## Rat lung proteins 6 hours after oleic acid versus untreated lung

Oleic acid given to rats is a widely used model of acute lung injury. It damages the alveolar-capillary barrier, floods the airspaces with plasma proteins and draws in neutrophils. This comparison sets whole lung tissue 6 hours after oleic acid against lung taken before treatment.

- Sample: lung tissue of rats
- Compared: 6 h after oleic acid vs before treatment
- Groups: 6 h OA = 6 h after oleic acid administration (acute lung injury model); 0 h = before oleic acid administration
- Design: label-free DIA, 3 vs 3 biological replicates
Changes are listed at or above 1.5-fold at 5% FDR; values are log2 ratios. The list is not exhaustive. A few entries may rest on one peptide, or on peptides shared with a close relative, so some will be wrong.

Of 9815 proteins compared, 305 were higher and 50 lower in “6 h OA” than in “0 h”.

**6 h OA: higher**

| Gene name | Description | Log2 ratio | Consistent replicates |
| --- | --- | --- | --- |
| Mt2 | Metallothionein-2 | +4.9 | 3/3 |
| Serpine1 | Plasminogen activator inhibitor 1 | +4.8 | 3/3 |
| Timp1 | Metalloproteinase inhibitor 1 | +3.8 | 3/3 |
| ENSRNOG00000064086 | Ig-like domain-containing protein | +3.7 | 3/3 |
| ENSRNOG00000066431 | Ig-like domain-containing protein | +3.5 | 3/3 |
| ENSRNOG00000070415 | Ig-like domain-containing protein | +3.5 | 3/3 |
| Hmox1 | Heme oxygenase 1 | +3.4 | 3/3 |
| Elane | Elastase, neutrophil expressed | +3.3 | 3/3 |
| ENSRNOG00000062976 | Ig-like domain-containing protein | +3.1 | 3/3 |
| Lcn2 | Neutrophil gelatinase-associated lipocalin | +3.1 | 3/3 |
| ENSRNOG00000067551 | Ig-like domain-containing protein | +3.1 | 3/3 |
| Camp | Cathelicidin antimicrobial peptide | +3.0 | 3/3 |
| S100a9 | Protein S100-A9 | +3.0 | 3/3 |
| Defa | Neutrophil antibiotic peptide NP-2 | +3.0 | 3/3 |
| Proz | Protein Z, vitamin K-dependent plasma glycoprotein | +3.0 | 3/3 |
| Mpo | Myeloperoxidase | +3.0 | 3/3 |
| Apoa5 | Apolipoprotein A-V | +3.0 | 3/3 |
| Ctsg | Cathepsin G | +2.9 | 3/3 |
| ENSRNOG00000067894 | Ig-like domain-containing protein | +2.9 | 3/3 |
| Ngp | Neutrophilic granule protein | +2.8 | 3/3 |
| AABR07034729.1 | Ig-like domain-containing protein | +2.8 | 3/3 |
| ENSRNOG00000063707 | Ig-like domain-containing protein | +2.8 | 3/3 |
| ENSRNOG00000062762 | Ig-like domain-containing protein | +2.8 | 3/3 |
| Mmp9 | Matrix metalloproteinase-9 | +2.8 | 3/3 |
| ENSRNOG00000071026 | Ig-like domain-containing protein | +2.8 | 3/3 |
| Igh-1a | Ig gamma-2B chain C region | +2.7 | 3/3 |
| Mmp8 | Neutrophil collagenase | +2.7 | 3/3 |
| Csta3 | Similar to stefin A2 | +2.7 | 3/3 |
| Cd177 | CD177 molecule | +2.7 | 3/3 |
| Serpina11 | Serpin A11 | +2.7 | 3/3 |
| Lfng | Beta-1,3-N-acetylglucosaminyltransferase lunatic fringe | +2.6 | 2/2 |
| Apoa2 | Apolipoprotein A-II | +2.6 | 3/3 |
| Nfkbiz | NFKB inhibitor zeta | +2.6 | 3/3 |
| Stfa2 | Stefin A2 | +2.6 | 3/3 |
| Chit1 | chitinase | +2.6 | 3/3 |
| P20759 | Ig gamma-1 chain C region | +2.6 | 3/3 |
| Cfhr2 | Complement factor H-related 2 | +2.5 | 3/3 |
| Fosl2 | Fos-related antigen 2 | +2.5 | 3/3 |
| Ceacam4 | CEA cell adhesion molecule 4 | +2.5 | 3/3 |
| Lrg1 | Leucine-rich alpha-2-glycoprotein 1 | +2.5 | 3/3 |
| Vtn | Aa1018 | +2.5 | 3/3 |
| F10 | Coagulation factor X | +2.5 | 3/3 |
| ENSRNOG00000066203 | Ig-like domain-containing protein | +2.5 | 3/3 |
| Serpina10 | Protein Z-dependent protease inhibitor | +2.5 | 3/3 |
| Padi4 | Protein-arginine deiminase type-4 | +2.4 | 3/3 |
| Prtn3 | Proteinase 3 | +2.4 | 3/3 |
| AABR07065823.2 | Ig-like domain-containing protein | +2.4 | 3/3 |
| Pglyrp1 | Peptidoglycan recognition protein 1 | +2.4 | 3/3 |
| LOC120095659 | Stefin-2-like | +2.3 | 3/3 |
| Crp | C-reactive protein | +2.3 | 3/3 |
| Serpina3n | Serine protease inhibitor A3N | +2.3 | 3/3 |
| S100a8 | Protein S100-A8 | +2.3 | 3/3 |
| C4bpa | C4b-binding protein alpha chain | +2.3 | 3/3 |
| O55006 | Protein RoBo-1 | +2.3 | 3/3 |
| Serpina1 | Alpha-1-antiproteinase | +2.3 | 3/3 |
| Fcrl1 | Fc receptor-like 1 | +2.3 | 3/3 |
| ENSRNOG00000065855 | Ig-like domain-containing protein | +2.2 | 3/3 |
| Igh-6-ps1 | Immunoglobulin heavy chain 6, pseudogene 1 | +2.2 | 3/3 |
| Defa11 | Defensin alpha 11 | +2.2 | 3/3 |
| Olfm4 | Olfactomedin 4 | +2.2 | 3/3 |
| Apoa1 | Apolipoprotein A-I | +2.2 | 3/3 |
| Trem1 | Triggering receptor expressed on myeloid cells 1 | +2.2 | 3/3 |
| Ttr | Transthyretin | +2.2 | 3/3 |
| Mgam | Maltase-glucoamylase | +2.2 | 3/3 |
| Apob | Apolipoprotein B-100 | +2.1 | 3/3 |
| ENSRNOG00000066971 | Ig-like domain-containing protein | +2.1 | 3/3 |
| Mug1 | Murinoglobulin-1 | +2.1 | 3/3 |
| Sfn | Stratifin | +2.1 | 3/3 |
| Slpi-ps1 | Antileukoproteinase-like 2 | +2.1 | 3/3 |
| Serpina3k | Serine protease inhibitor A3K | +2.1 | 3/3 |
| Spp2 | Secreted phosphoprotein 24 | +2.1 | 3/3 |
| Alb | Albumin | +2.1 | 3/3 |
| C4b | Complement C4B (Chido blood group) | +2.1 | 3/3 |
| Gpld1 | Phosphatidylinositol-glycan-specific phospholipase D | +2.1 | 3/3 |
| Ighm | Immunoglobulin heavy constant epsilon | +2.1 | 3/3 |
| Rnase2 | Pre-eosinophil-associated ribonuclease-2 | +2.1 | 3/3 |
| Tsku | Tsukushi | +2.1 | 2/2 |
| C4bpb | C4b-binding protein beta chain | +2.1 | 3/3 |
| Vnn3 | Vanin 3 | +2.1 | 3/3 |
| LOC100911413 | Deleted in malignant brain tumors 1 protein | +2.1 | 3/3 |
| Serpina6 | Corticosteroid-binding globulin | +2.1 | 3/3 |
| Nkg7 | Natural killer cell granule protein 7 | +2.0 | 3/3 |
| Apon | Apolipoprotein N | +2.0 | 3/3 |
| ENSRNOG00000066380 | Ig-like domain-containing protein | +2.0 | 3/3 |
| Pon1 | Serum paraoxonase/arylesterase 1 | +2.0 | 3/3 |
| Map1 | T-kininogen 1 | +2.0 | 3/3 |
| F3 | Tissue factor | +2.0 | 3/3 |
| Igf1 | Insulin-like growth factor 1 | +2.0 | 3/3 |
| Elf4 | E74 like ETS transcription factor 4 | +2.0 | 2/2 |
| A1m | Alpha-1-macroglobulin | +2.0 | 3/3 |
| C6 | Complement component C6 | +2.0 | 3/3 |
| Chi3l1 | Chitinase-3-like protein 1 | +2.0 | 3/3 |
| Serpina3l | Serine protease inhibitor A3L | +2.0 | 3/3 |
| Mug2 | Murinoglobulin-2 | +2.0 | 3/3 |
| Amy2 | Pancreatic alpha-amylase | +1.9 | 2/2 |
| C3 | Complement C3 | +1.9 | 3/3 |
| Igfbp3 | Insulin-like growth factor-binding protein 3 | +1.9 | 3/3 |
| Cpn2 | Carboxypeptidase N subunit 2 | +1.9 | 3/3 |
| Itih3 | Inter-alpha-trypsin inhibitor heavy chain H3 | +1.9 | 3/3 |
| Cfp | Complement factor properdin | +1.9 | 3/3 |
| Igfals | Insulin-like growth factor-binding protein complex acid labile subunit | +1.9 | 3/3 |
| Plaur | Urokinase plasminogen activator surface receptor | +1.9 | 3/3 |
| Itih4 | Inter-alpha-trypsin inhibitor heavy chain 4 | +1.9 | 3/3 |
| Lilrb3l | Leukocyte immunoglobulin-like receptor subfamily B member 3-like | +1.9 | 3/3 |
| Itih2 | Inter-alpha-trypsin inhibitor heavy chain 2 | +1.9 | 3/3 |
| Plbd1 | Phospholipase B-like 1 | +1.9 | 3/3 |
| Fcn2 | Ficolin-2 | +1.9 | 3/3 |
| Klkb1 | Plasma kallikrein | +1.9 | 3/3 |
| Kng1 | Kininogen-1 | +1.9 | 3/3 |
| Pros1 | Vitamin K-dependent protein S | +1.9 | 3/3 |
| Tf | Serotransferrin | +1.9 | 3/3 |
| Apcs | Serum amyloid P-component | +1.9 | 3/3 |
| Afm | Afamin | +1.9 | 3/3 |
| Mup4-ps1 | Major urinary protein 4, pseudogene 1 | +1.9 | 3/3 |
| Azgp1 | Zinc-alpha-2-glycoprotein | +1.9 | 3/3 |
| Hpx | Hemopexin | +1.9 | 3/3 |
| Gc | Vitamin D-binding protein | +1.9 | 3/3 |
| F12 | Coagulation factor XII | +1.9 | 3/3 |
| Cfhr4 | Complement factor H-related 4 | +1.9 | 3/3 |
| Ces1c | Carboxylesterase 1C | +1.9 | 3/3 |
| Inhca | Inhibitor of carbonic anhydrase | +1.9 | 3/3 |
| C5 | Complement C5 | +1.9 | 3/3 |
| Trem3 | Triggering receptor expressed on myeloid cells 3 | +1.9 | 3/3 |
| Cfi | Complement factor I | +1.8 | 3/3 |
| Habp2 | Factor VII-activating protease | +1.8 | 3/3 |
| Itih1 | Inter-alpha-trypsin inhibitor heavy chain H1 | +1.8 | 3/3 |
| Rab44 | RAB44, member RAS oncogene family | +1.8 | 3/3 |
| ENSRNOG00000068865 | Ig-like domain-containing protein | +1.8 | 3/3 |
| Mcemp1 | Mast cell-expressed membrane protein 1 | +1.8 | 3/3 |
| Lbp | Lipopolysaccharide-binding protein | +1.8 | 3/3 |
| Tfpi | Tissue factor pathway inhibitor | +1.8 | 3/3 |
| Cplane1 | Ciliogenesis and planar polarity effector complex subunit 1 | +1.8 | 3/3 |
| Serping1 | Plasma protease C1 inhibitor | +1.8 | 3/3 |
| Agt | Angiotensinogen | +1.8 | 3/3 |
| Apoa4 | Apolipoprotein A-IV | +1.8 | 3/3 |
| A1i3 | Alpha-1-inhibitor 3 | +1.8 | 3/3 |
| Apoe | Apolipoprotein E | +1.8 | 3/3 |
| Qsox1 | Sulfhydryl oxidase 1 | +1.8 | 3/3 |
| Plg | Plasminogen | +1.7 | 3/3 |
| Cebpd | CCAAT/enhancer-binding protein delta | +1.7 | 3/3 |
| Icoslg | Inducible T-cell co-stimulator ligand | +1.7 | 3/3 |
| Retnlg | Resistin-like gamma | +1.7 | 3/3 |
| Hrg | Histidine-rich glycoprotein | +1.7 | 3/3 |
| Ahsg | Alpha-2-HS-glycoprotein | +1.7 | 3/3 |
| Ncf4 | Neutrophil cytosolic factor 4 | +1.7 | 3/3 |
| Cpb2 | Carboxypeptidase B2 | +1.7 | 3/3 |
| Cfh | Complement factor H | +1.7 | 3/3 |
| C1qc | Complement C1q subcomponent subunit C | +1.7 | 3/3 |
| C8a | Complement C8 alpha chain | +1.7 | 3/3 |
| Albfm1 | Albumin superfamily member 1 | +1.7 | 3/3 |
| Masp1 | Mannan-binding lectin serine protease 1 | +1.7 | 3/3 |
| Apoh | Beta-2-glycoprotein 1 | +1.6 | 3/3 |
| F11 | Coagulation factor XI | +1.6 | 3/3 |
| Cfhr1 | Complement factor H-related 1 | +1.6 | 3/3 |
| Serpinf2 | Serpin family F member 2 | +1.6 | 3/3 |
| Mbl1 | Mannose-binding protein A | +1.6 | 3/3 |
| Cpn1 | Carboxypeptidase N catalytic chain | +1.6 | 3/3 |
| Selenop | Selenoprotein P | +1.6 | 3/3 |
| Lcat | Phosphatidylcholine-sterol acyltransferase | +1.6 | 3/3 |
| F13b | Coagulation factor XIII B chain | +1.6 | 3/3 |
| Clu | Clusterin | +1.6 | 3/3 |
| Masp2 | Mannan-binding lectin serine protease 2 | +1.6 | 3/3 |
| C8b | Complement component C8 beta chain | +1.6 | 3/3 |
| F2 | Prothrombin | +1.6 | 3/3 |
| ENSRNOG00000068575 | Peptidyl-prolyl cis-trans isomerase | +1.6 | 3/3 |
| Cfd | Complement factor D | +1.6 | 3/3 |
| Orm1 | Alpha-1-acid glycoprotein | +1.6 | 3/3 |
| Np4 | Defensin alpha 4 | +1.6 | 3/3 |
| Mbl2 | Mannose-binding protein C | +1.6 | 3/3 |
| Serpind1 | Heparin cofactor 2 | +1.5 | 3/3 |
| ZNF418 | Zinc finger protein 418 | +1.5 | 3/3 |
| Hgfac | HGF activator | +1.5 | 3/3 |
| Tnfrsf1b | Tumor necrosis factor receptor superfamily member 1B | +1.5 | 3/3 |
| Fcn1 | Ficolin-1 | +1.5 | 3/3 |
| Hk3 | Hexokinase-3 | +1.5 | 3/3 |
| Amy1 | Alpha-amylase | +1.5 | 3/3 |
| Fcgbp | Fc gamma binding protein | +1.5 | 3/3 |
| Serpina4 | Serpin family A member 4 | +1.5 | 3/3 |
| Pcsk9 | Proprotein convertase subtilisin/kexin type 9 | +1.5 | 3/3 |
| Maff | MAF bZIP transcription factor F | +1.5 | 3/3 |
| Adam8 | ADAM metallopeptidase domain 8 | +1.5 | 3/3 |
| Apom | Apolipoprotein M | +1.4 | 3/3 |
| Sell | L-selectin | +1.4 | 3/3 |
| Cfhr2l1 | Cfh protein | +1.4 | 3/3 |
| Pglyrp2 | Peptidoglycan recognition protein 2 | +1.4 | 3/3 |
| Apoc4 | Apolipoprotein C-IV | +1.4 | 3/3 |
| Mark1 | Serine/threonine-protein kinase MARK1 | +1.4 | 3/3 |
| Il1r1 | Interleukin-1 receptor type 1 | +1.4 | 3/3 |
| Nfam1 | NFAT activating protein with ITAM motif 1 | +1.4 | 3/3 |
| C9 | Complement component C9 | +1.4 | 3/3 |
| Cp | Ceruloplasmin | +1.4 | 3/3 |
| C1r | complement subcomponent C1r | +1.4 | 3/3 |
| C1s | Complement C1s subcomponent | +1.4 | 3/3 |
| Tcn2 | Transcobalamin-2 | +1.4 | 3/3 |
| Pla2g7 | Platelet-activating factor acetylhydrolase | +1.4 | 3/3 |
| Clec12a | C-type lectin domain family 12 member A | +1.3 | 3/3 |
| P20762 | Ig gamma-2C chain C region | +1.3 | 3/3 |
| Mmp19 | Matrix metallopeptidase 19 | +1.3 | 3/3 |
| Ccn3 | CCN family member 3 | +1.3 | 3/3 |
| Plet1 | Placenta-expressed transcript 1 protein | +1.3 | 3/3 |
| Slc11a2 | Natural resistance-associated macrophage protein 2 | +1.3 | 3/3 |
| Itgb2 | Integrin beta | +1.3 | 3/3 |
| Il1rn | Interleukin-1 receptor antagonist protein | +1.3 | 3/3 |
| Zbtb16 | Promyelocytic leukemia zinc finger protein | +1.3 | 3/3 |
| Bmx | Tyrosine-protein kinase | +1.3 | 3/3 |
| Prg4 | Proteoglycan 4 | +1.3 | 3/3 |
| Egfr | Receptor protein-tyrosine kinase | +1.3 | 3/3 |
| Gpx3 | Glutathione peroxidase 3 | +1.3 | 3/3 |
| Lst1 | Leukocyte specific transcript 1 | +1.2 | 3/3 |
| Atrn | Attractin | +1.2 | 3/3 |
| Cdkn1a | Cyclin-dependent kinase inhibitor 1A | +1.2 | 3/3 |
| Proc | Vitamin K-dependent protein C | +1.2 | 3/3 |
| Pfkfb4 | 6-phosphofructo-2-kinase/fructose-2,6-bisphosphatase 4 | +1.2 | 3/3 |
| Rsf1 | Remodeling and spacing factor 1 | +1.2 | 3/3 |
| Il4r | Interleukin-4 receptor subunit alpha | +1.2 | 3/3 |
| Gch1 | GTP cyclohydrolase 1 | +1.2 | 3/3 |
| Ambp | Protein AMBP | +1.2 | 3/3 |
| Il1rap | Interleukin-1 receptor accessory protein | +1.2 | 3/3 |
| Igsf6 | Immunoglobulin superfamily member 6 | +1.2 | 3/3 |
| Ncf2 | Neutrophil cytosol factor 2 | +1.2 | 3/3 |
| Krtdap | Keratinocyte differentiation-associated protein | +1.2 | 3/3 |
| Lrrc32 | Leucine rich repeat containing 32 | +1.1 | 3/3 |
| Cd200r1 | Cell surface glycoprotein CD200 receptor 1 | +1.1 | 3/3 |
| C4 | Complement C4 | +1.1 | 3/3 |
| Adgrg3 | Adhesion G protein-coupled receptor G3 | +1.1 | 3/3 |
| Fmo2 | Dimethylaniline monooxygenase [N-oxide-forming] 2 | +1.1 | 3/3 |
| Lox | Protein-lysine 6-oxidase | +1.1 | 3/3 |
| Cd14 | Monocyte differentiation antigen CD14 | +1.1 | 3/3 |
| Itga2b | Integrin subunit alpha 2b | +1.1 | 3/3 |
| Serpinb10 | Serpin B10 | +1.1 | 3/3 |
| Fgr | Tyrosine-protein kinase Fgr | +1.1 | 3/3 |
| B3gnt2 | Hexosyltransferase | +1.1 | 3/3 |
| Ifrd1 | Interferon-related developmental regulator 1 | +1.0 | 3/3 |
| Thbs4 | Thrombospondin-4 | +1.0 | 3/3 |
| Clec10a | C-type lectin domain family 10 member A | +1.0 | 3/3 |
| Osmr | Oncostatin-M-specific receptor subunit beta | +1.0 | 3/3 |
| Mto1 | Protein MTO1 homolog, mitochondrial | +1.0 | 3/3 |
| Top2b | DNA topoisomerase 2 | +1.0 | 3/3 |
| Cybb | Cytochrome b-245 heavy chain | +1.0 | 3/3 |
| Fcgr2 | Low affinity immunoglobulin gamma Fc region receptor II | +1.0 | 3/3 |
| Scnn1a | Epithelial sodium channel subunit alpha | +1.0 | 3/3 |
| Timp3 | Metalloproteinase inhibitor 3 | +1.0 | 3/3 |
| C2 | Complement C2 | +1.0 | 3/3 |
| Apoc2 | Apolipoprotein C-II | +0.9 | 3/3 |
| Ncf1 | Neutrophil cytosolic factor 1 | +0.9 | 3/3 |
| Csf1 | Macrophage colony-stimulating factor 1 | +0.9 | 3/3 |
| Tlr2 | Toll-like receptor 2 | +0.9 | 3/3 |
| Eno1-ps20 | phosphopyruvate hydratase | +0.9 | 3/3 |
| Dok3 | Docking protein 3 | +0.9 | 3/3 |
| Mpeg1 | Macrophage-expressed gene 1 protein | +0.9 | 3/3 |
| Angptl3 | Angiopoietin-like 3 | +0.9 | 3/3 |
| Emilin2 | Elastin microfibril interfacer 2 | +0.9 | 3/3 |
| Rgs14 | Regulator of G-protein signaling 14 | +0.9 | 3/3 |
| Tspan7 | Tetraspanin | +0.9 | 3/3 |
| Plcb2 | 1-phosphatidylinositol 4,5-bisphosphate phosphodiesterase beta-2 | +0.9 | 3/3 |
| Sema4a | Semaphorin 4A | +0.9 | 3/3 |
| Glrx | Glutaredoxin-1 | +0.9 | 3/3 |
| Ly6b | Lymphocyte antigen 6B | +0.9 | 3/3 |
| Skap2 | Src kinase-associated phosphoprotein 2 | +0.9 | 3/3 |
| Hgh1 | Protein HGH1 homolog | +0.9 | 3/3 |
| Ptpn7 | Tyrosine-protein phosphatase non-receptor type 7 | +0.9 | 3/3 |
| C5ar1 | C5a anaphylatoxin chemotactic receptor 1 | +0.9 | 3/3 |
| Mthfd2 | methenyltetrahydrofolate cyclohydrolase | +0.8 | 3/3 |
| Gmfg | Glia maturation factor gamma | +0.8 | 3/3 |
| Pstpip1 | Proline-serine-threonine phosphatase-interacting protein 1 | +0.8 | 3/3 |
| Hba1 | Hemoglobin subunit alpha-1/2 | +0.8 | 3/3 |
| Ccdc88b | Coiled-coil domain containing 88B | +0.8 | 3/3 |
| Myo1f | Myosin IF | +0.8 | 3/3 |
| Csf3r | Colony stimulating factor 3 receptor | +0.8 | 3/3 |
| Acap1 | Arf-GAP with coiled-coil, ANK repeat and PH domain-containing protein | +0.8 | 3/3 |
| Clec11a | C-type lectin domain family 11 member A | +0.8 | 3/3 |
| Nmes1 | Normal mucosa of esophagus-specific gene 1 protein | +0.8 | 3/3 |
| Gpnmb | Transmembrane glycoprotein NMB | +0.8 | 3/3 |
| Pdcd11 | Programmed cell death 11 | +0.7 | 3/3 |
| Ugdh | UDP-glucose 6-dehydrogenase | +0.7 | 3/3 |
| Fat1 | FAT atypical cadherin 1 | +0.7 | 3/3 |
| Gpat3 | Glycerol-3-phosphate acyltransferase 3 | +0.7 | 3/3 |
| Sbno2 | Strawberry notch homolog 2 | +0.7 | 3/3 |
| Cd300le | Cd300 molecule-like family member E | +0.7 | 3/3 |
| Fcgr1a | Fc gamma receptor 1A | +0.7 | 3/3 |
| Apobr | Apolipoprotein B receptor | +0.7 | 3/3 |
| Itgb7 | Integrin beta | +0.7 | 3/3 |
| Lgals3 | Galectin-3 | +0.7 | 3/3 |
| Psma8 | Proteasome subunit alpha type | +0.7 | 3/3 |
| Pdgfra | Platelet-derived growth factor receptor alpha | +0.7 | 3/3 |
| Ripk3 | Receptor-interacting serine/threonine-protein kinase 3 | +0.7 | 3/3 |
| Pigr | Polymeric immunoglobulin receptor | +0.7 | 3/3 |
| Rrp1 | Ribosomal RNA processing 1 | +0.7 | 3/3 |
| Ugcg | Ceramide glucosyltransferase | +0.7 | 3/3 |
| Tcirg1 | V-type proton ATPase subunit a | +0.7 | 3/3 |
| Myo1g | Myosin IG | +0.7 | 3/3 |
| Il6st | Interleukin-6 receptor subunit beta | +0.7 | 3/3 |
| Rac2 | Rac family small GTPase 2 | +0.7 | 3/3 |
| Vta1 | Vesicle trafficking 1 | +0.7 | 3/3 |
| Itgb3 | Integrin beta-3 | +0.7 | 3/3 |
| St3gal4 | CMP-N-acetylneuraminate-beta-galactosamide-alpha-2,3-sialyltransferase 4 | +0.6 | 3/3 |
| Soat1 | Sterol O-acyltransferase 1 | +0.6 | 3/3 |
| Cyth4 | Cytohesin 4 | +0.6 | 3/3 |
| Wdr3 | WD repeat domain 3 | +0.6 | 3/3 |
| Malt1 | MALT1 paracaspase | +0.6 | 3/3 |
| Tnfrsf1a | Tumor necrosis factor receptor superfamily member 1A | +0.6 | 3/3 |
| Rcl1 | RNA terminal phosphate cyclase-like 1 | +0.6 | 3/3 |
| Lcp1 | Lymphocyte cytosolic protein 1 | +0.6 | 3/3 |
| Flrt2 | Leucine-rich repeat transmembrane protein FLRT2 | +0.6 | 3/3 |
| Wdr43 | WD repeat domain 43 | +0.6 | 3/3 |

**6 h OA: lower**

| Gene | Description | Log2 ratio | Consistent replicates |
| --- | --- | --- | --- |
| Spon2 | Spondin-2 | -1.6 | 3/3 |
| Tgm2 | Protein-glutamine gamma-glutamyltransferase 2 | -1.5 | 3/3 |
| Nr1d1 | Nuclear receptor subfamily 1 group D member 1 | -1.5 | 2/2 |
| Wif1 | Wnt inhibitory factor 1 | -1.5 | 3/3 |
| Slc30a4 | Probable proton-coupled zinc antiporter SLC30A4 | -1.3 | 3/3 |
| Lin54 | Protein lin-54 homolog | -1.3 | 3/3 |
| Ahsp | Alpha hemoglobin stabilizing protein | -1.3 | 3/3 |
| Slc16a9 | Monocarboxylate transporter 9 | -1.2 | 3/3 |
| Armcx2 | Armadillo repeat containing, X-linked 2 | -1.0 | 3/3 |
| Hhip | Hedgehog-interacting protein | -1.0 | 3/3 |
| Ptprd | protein-tyrosine-phosphatase | -1.0 | 3/3 |
| Gpc3 | Glypican-3 | -0.9 | 3/3 |
| Tcp11l2 | T-complex protein 11-like protein 2 | -0.9 | 3/3 |
| Ccnd2 | G1/S-specific cyclin-D2 | -0.9 | 3/3 |
| Nedd9 | Neural precursor cell expressed, developmentally down-regulated 9 | -0.9 | 3/3 |
| Emcn | Endomucin | -0.9 | 3/3 |
| Tceal1 | Transcription elongation factor A protein-like 1 | -0.8 | 3/3 |
| Frem2 | FRAS1 related extracellular matrix 2 | -0.8 | 3/3 |
| Schip1 | Schwannomin interacting protein 1 | -0.8 | 3/3 |
| Znf672 | Zinc finger protein 672 | -0.8 | 3/3 |
| Elk4 | ETS transcription factor ELK4 | -0.8 | 3/3 |
| Fras1 | Fraser extracellular matrix complex subunit 1 | -0.8 | 3/3 |
| ENSRNOG00000070657 | SAYSvFN domain-containing protein | -0.8 | 3/3 |
| Antxr1 | Anthrax toxin receptor 1 | -0.8 | 3/3 |
| Prss23 | Serine protease 23 | -0.8 | 3/3 |
| Dact3 | Dishevelled-binding antagonist of beta-catenin 3 | -0.8 | 3/3 |
| Nfatc2ip | NFATC2-interacting protein | -0.8 | 3/3 |
| Myl12b | Myosin regulatory light chain 12B | -0.8 | 3/3 |
| Nfic | Nuclear factor 1 | -0.8 | 3/3 |
| Chmp2b | Charged multivesicular body protein 2B | -0.7 | 3/3 |
| Clstn1 | Calsyntenin-1 | -0.7 | 3/3 |
| Fgfr3 | Fibroblast growth factor receptor | -0.7 | 3/3 |
| Pdcd4 | Programmed cell death protein 4 | -0.7 | 3/3 |
| Col3a1 | Collagen alpha-1(III) chain | -0.7 | 3/3 |
| Fstl1 | Follistatin-related protein 1 | -0.7 | 3/3 |
| Col5a2 | Collagen type V alpha 2 chain | -0.7 | 3/3 |
| Mtss1 | MTSS I-BAR domain containing 1 | -0.7 | 3/3 |
| Nfix | Nuclear factor 1 | -0.7 | 3/3 |
| Lifr | Leukemia inhibitory factor receptor | -0.6 | 3/3 |
| Ednra | Endothelin-1 receptor | -0.6 | 3/3 |
| Satb2 | DNA-binding protein SATB | -0.6 | 3/3 |
| Ptprs | Receptor-type tyrosine-protein phosphatase S | -0.6 | 3/3 |
| Crlf1 | Cytokine receptor-like factor 1 | -0.6 | 3/3 |
| Tie1 | receptor protein-tyrosine kinase | -0.6 | 3/3 |
| Rgs7 | Regulator of G-protein signaling 7 | -0.6 | 3/3 |
| Maged1 | Melanoma-associated antigen D1 | -0.6 | 3/3 |
| Tbx2 | T-box transcription factor 2 | -0.6 | 3/3 |
| F8 | Coagulation factor VIII | -0.6 | 3/3 |
| Eya4 | Eyes absent homolog | -0.6 | 3/3 |
| Sema3e | Semaphorin 3E | -0.6 | 3/3 |

Metallothionein-2, plasminogen activator inhibitor 1, Timp1 and heme oxygenase 1 are among the largest increases, which marks an oxidative and acute-phase stress response. Neutrophil proteins are also strongly raised, including elastase, myeloperoxidase, S100-A9, cathelicidin and Ngp. Many immunoglobulin chains and apolipoproteins are raised too, consistent with plasma leaking into the injured lung.